Title: gph1 (Phosphoglycolate phosphatase 1), Pseudomonas aeruginosa

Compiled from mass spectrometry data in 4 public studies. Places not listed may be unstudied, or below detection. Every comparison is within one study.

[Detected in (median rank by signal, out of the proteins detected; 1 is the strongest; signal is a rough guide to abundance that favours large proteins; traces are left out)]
cultured cells (Pseudomonas aeruginosa with Pseudomonas phage phiKZ) — no. 1600 of 3000 (2 studies, 1500 to 1700)
cultured cells — no. 2100 of 3700 (2 studies, 1600 to 2700)

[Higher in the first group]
Pseudomonas aeruginosa cultured in LB medium to early stationary phase | oxaborole-resistant mutant 7 vs wild type | 1.6x (n=4)
Pseudomonas aeruginosa cultured in LB medium to early stationary phase | oxaborole-resistant mutant 10 vs wild type | 2.5x (n=4)
Pseudomonas aeruginosa cultured in LB medium to early stationary phase | oxaborole-resistant mutant 11 vs wild type | 1.6x (n=4)